## Giardia lamblia WBC6 trophozoites stably transfected with an E. coli glucuronidase A plasmid compared with untransfected trophozoites

Giardia lamblia WBC6 trophozoites were electroporated with a linearized plasmid carrying Escherichia coli beta-glucuronidase (GusA), a reporter with no function in the parasite, together with a puromycin N-acetyltransferase resistance marker. Transfected cells were selected with puromycin and then passaged without the drug before being compared with untransfected trophozoites of the same strain. Giardia coats its surface with one of a large family of variant-specific surface proteins and can switch between them, a process called antigenic variation. GusA transfection is commonly used as a neutral control, but here the transfected cells differed from untransfected ones in many proteins, including surface antigens.

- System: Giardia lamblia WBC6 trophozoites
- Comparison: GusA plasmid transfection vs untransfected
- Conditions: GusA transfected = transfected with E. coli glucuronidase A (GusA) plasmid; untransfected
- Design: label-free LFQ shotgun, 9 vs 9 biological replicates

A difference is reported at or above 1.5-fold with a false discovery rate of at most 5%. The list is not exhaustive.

Of 1475 proteins tested, 69 were higher and 41 lower in “GusA transfected” than in “untransfected”.

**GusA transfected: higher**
Gene	Accession	Fold change	Replicates agreeing
GL50803_14586,	GL50803_14586-t26_1-p1	12-fold	9/9
GL50803_11040,	GL50803_11040-t26_1-p1	4.3-fold	9/9
GL50803_14573,	GL50803_14573-t26_1-p1	4.1-fold	9/9
GL50803_11521,	GL50803_11521-t26_1-p1	3.8-fold	9/9
GL50803_113450,	GL50803_113450-t26_1-p1	3.3-fold	9/9
GL50803_10221,	GL50803_10221-t26_1-p1	2.5-fold	8/9
GL50803_102722,	GL50803_102722-t26_1-p1	2.4-fold	5/5
GL50803_137754,	GL50803_137754-t26_1-p1	2.3-fold	9/9
GL50803_13194,	GL50803_13194-t26_1-p1	2.3-fold	9/9
GL50803_86934,	GL50803_86934-t26_1-p1	2.2-fold	9/9
GL50803_4977,	GL50803_4977-t26_1-p1	2.2-fold	9/9
GL50803_17336,	GL50803_17336-t26_1-p1	2-fold	7/8
GL50803_103285,	GL50803_103285-t26_1-p1	1.9-fold	8/8
GL50803_40571,	GL50803_40571-t26_1-p1	1.9-fold	9/9
GL50803_112208,	GL50803_112208-t26_1-p1	1.9-fold	9/9
GL50803_16114,	GL50803_16114-t26_1-p1	1.9-fold	9/9
GL50803_87677,	GL50803_87677-t26_1-p1	1.9-fold	9/9
GL50803_6344,	GL50803_6344-t26_1-p1	1.8-fold	9/9
GL50803_115797,	GL50803_115797-t26_1-p1	1.8-fold	9/9
GL50803_137612,	GL50803_137612-t26_1-p1	1.7-fold	9/9
GL50803_17364,	GL50803_17364-t26_1-p1	1.7-fold	9/9
GL50803_6751,	GL50803_6751-t26_1-p1	1.7-fold	9/9
GL50803_3342,	GL50803_3342-t26_1-p1	1.7-fold	8/8
GL50803_16602,	GL50803_16602-t26_1-p1	1.6-fold	9/9
GL50803_14702,	GL50803_14702-t26_1-p1	1.6-fold	9/9
GL50803_134710,	GL50803_134710-t26_1-p1	1.6-fold	9/9
GL50803_6917,	GL50803_6917-t26_1-p1	1.6-fold	9/9
GL50803_113456,	GL50803_113456-t26_1-p1	1.6-fold	7/8
GL50803_101832,	GL50803_101832-t26_1-p1	1.6-fold	9/9
GL50803_14171,	GL50803_14171-t26_1-p1	1.6-fold	9/9
GL50803_2323,	GL50803_2323-t26_1-p1	1.6-fold	9/9
GL50803_92741,	GL50803_92741-t26_1-p1	1.6-fold	9/9
GL50803_16811,	GL50803_16811-t26_1-p1	1.5-fold	8/9
GL50803_32730,	GL50803_32730-t26_1-p1	1.5-fold	9/9

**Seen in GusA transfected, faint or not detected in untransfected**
Gene	Accession	Description	Organism	Replicates detected
uidA	P05804	Beta-glucuronidase	Escherichia coli	9/9
GL50803_86440,	GL50803_86440-t26_1-p1		Giardia lamblia	8/9
GL50803_17123,	GL50803_17123-t26_1-p1		Giardia lamblia	9/9
GL50803_3920,	GL50803_3920-t26_1-p1		Giardia lamblia	9/9
GL50803_15204,	GL50803_15204-t26_1-p1		Giardia lamblia	9/9
GL50803_112113,	GL50803_112113-t26_1-p1		Giardia lamblia	8/9
GL50803_17283,	GL50803_17283-t26_1-p1		Giardia lamblia	9/9
GL50803_136004,	GL50803_136004-t26_1-p1		Giardia lamblia	9/9
GL50803_14216,	GL50803_14216-t26_1-p1		Giardia lamblia	9/9
GL50803_103992,	GL50803_103992-t26_1-p1		Giardia lamblia	9/9
GL50803_101168,	GL50803_101168-t26_1-p1		Giardia lamblia	9/9
GL50803_14539,	GL50803_14539-t26_1-p1		Giardia lamblia	8/9
GL50803_11470,	GL50803_11470-t26_1-p1		Giardia lamblia	9/9
GL50803_4017,	GL50803_4017-t26_1-p1		Giardia lamblia	8/9
GL50803_16230,	GL50803_16230-t26_1-p1		Giardia lamblia	9/9
GL50803_16699,	GL50803_16699-t26_1-p1		Giardia lamblia	8/9
GL50803_9353,	GL50803_9353-t26_1-p1		Giardia lamblia	9/9
GL50803_41472,	GL50803_41472-t26_1-p1		Giardia lamblia	9/9
GL50803_16985,	GL50803_16985-t26_1-p1		Giardia lamblia	8/9
GL50803_2082,	GL50803_2082-t26_1-p1		Giardia lamblia	8/9
GL50803_17362,	GL50803_17362-t26_1-p1		Giardia lamblia	8/9
GL50803_13988,	GL50803_13988-t26_1-p1		Giardia lamblia	8/9
GL50803_15368,	GL50803_15368-t26_1-p1		Giardia lamblia	8/9
GL50803_114623,	GL50803_114623-t26_1-p1		Giardia lamblia	9/9
GL50803_16498,	GL50803_16498-t26_1-p1		Giardia lamblia	8/9
GL50803_15958,	GL50803_15958-t26_1-p1		Giardia lamblia	8/9
GL50803_17391,	GL50803_17391-t26_1-p1		Giardia lamblia	8/9
GL50803_37907,	GL50803_37907-t26_1-p1		Giardia lamblia	8/9
GL50803_11566,	GL50803_11566-t26_1-p1		Giardia lamblia	8/9
GL50803_113357,	GL50803_113357-t26_1-p1		Giardia lamblia	8/9
GL50803_5171,	GL50803_5171-t26_1-p1		Giardia lamblia	8/9
GL50803_8464,	GL50803_8464-t26_1-p1		Giardia lamblia	9/9
GL50803_32571,	GL50803_32571-t26_1-p1		Giardia lamblia	9/9
GL50803_16173,	GL50803_16173-t26_1-p1		Giardia lamblia	8/9
GL50803_10019,	GL50803_10019-t26_1-p1		Giardia lamblia	8/9

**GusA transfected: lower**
Gene	Accession	Fold change	Replicates agreeing
GL50803_89315,	GL50803_89315-t26_1-p1	9.9-fold	5/5
GL50803_112207,	GL50803_112207-t26_1-p1	2.4-fold	9/9
GL50803_221693,	GL50803_221693-t26_1-p1	2.2-fold	9/9
GL50803_15317,	GL50803_15317-t26_1-p1	2.1-fold	9/9
GL50803_4590,	GL50803_4590-t26_1-p1	2-fold	9/9
GL50803_15196,	GL50803_15196-t26_1-p1	2-fold	8/8
GL50803_23497,	GL50803_23497-t26_1-p1	2-fold	3/3
GL50803_6896,	GL50803_6896-t26_1-p1	2-fold	9/9
GL50803_6408,	GL50803_6408-t26_1-p1	1.8-fold	6/6
GL50803_7723,	GL50803_7723-t26_1-p1	1.7-fold	7/7
GL50803_9148,	GL50803_9148-t26_1-p1	1.7-fold	9/9
GL50803_13272,	GL50803_13272-t26_1-p1	1.7-fold	9/9
GL50803_91354,	GL50803_91354-t26_1-p1	1.7-fold	9/9
GL50803_16731,	GL50803_16731-t26_1-p1	1.6-fold	8/8
GL50803_16833,	GL50803_16833-t26_1-p1	1.6-fold	9/9
GL50803_7715,	GL50803_7715-t26_1-p1	1.6-fold	9/9
GL50803_16623,	GL50803_16623-t26_1-p1	1.6-fold	4/4
GL50803_8799,	GL50803_8799-t26_1-p1	1.6-fold	9/9
GL50803_33279,	GL50803_33279-t26_1-p1	1.6-fold	9/9
GL50803_14967,	GL50803_14967-t26_1-p1	1.5-fold	2/2
GL50803_137618,	GL50803_137618-t26_1-p1	1.5-fold	9/9
GL50803_13133,	GL50803_13133-t26_1-p1	1.5-fold	8/9
GL50803_114937,	GL50803_114937-t26_1-p1	1.5-fold	7/9
GL50803_6289,	GL50803_6289-t26_1-p1	1.5-fold	9/9

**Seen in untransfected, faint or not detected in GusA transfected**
Gene	Accession	Replicates detected
GL50803_22385,	GL50803_22385-t26_1-p1	9/9
GL50803_13616,	GL50803_13616-t26_1-p1	9/9
GL50803_4323,	GL50803_4323-t26_1-p1	9/9
GL50803_4653,	GL50803_4653-t26_1-p1	9/9
GL50803_17476,	GL50803_17476-t26_1-p1	8/9
GL50803_17531,	GL50803_17531-t26_1-p1	9/9
GL50803_17043,	GL50803_17043-t26_1-p1	8/9
GL50803_2732,	GL50803_2732-t26_1-p1	9/9
GL50803_4369,	GL50803_4369-t26_1-p1	8/9
GL50803_13945,	GL50803_13945-t26_1-p1	8/9
GL50803_13262,	GL50803_13262-t26_1-p1	8/9
GL50803_25035,	GL50803_25035-t26_1-p1	9/9
GL50803_25816,	GL50803_25816-t26_1-p1	9/9
GL50803_6007,	GL50803_6007-t26_1-p1	8/9
GL50803_17264,	GL50803_17264-t26_1-p1	8/9
GL50803_12109,	GL50803_12109-t26_1-p1	9/9
GL50803_16364,	GL50803_16364-t26_1-p1	8/9

Beta-glucuronidase is found only in the transfected cells, as expected from the transgene, while the high-cysteine membrane protein GL50803_25816 is not detected there. The transfected population went through electroporation, drug selection and separate culture, so shifts in surface-antigen and other proteins may reflect selection and clonal drift of the population rather than any effect of GusA itself. The nine replicates per group are three biological cultures, each injected three times.